# ilvC – Ketol-acid reductoisomerase (NADP(+)) in Proteus mirabilis [B4F1U6]

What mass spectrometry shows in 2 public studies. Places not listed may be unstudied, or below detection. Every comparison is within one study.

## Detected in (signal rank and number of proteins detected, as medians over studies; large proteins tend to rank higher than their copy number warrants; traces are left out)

* cultured cells | no. 48 of 1700 (1 study)
* biofilm (Proteus mirabilis with Escherichia coli) | no. 110 of 5300 (1 study)
* biofilm (Proteus mirabilis with Escherichia coli with Enterococcus faecalis) | no. 210 of 5700 (1 study)
* biofilm (Proteus mirabilis with Enterococcus faecalis) | no. 260 of 5000 (1 study)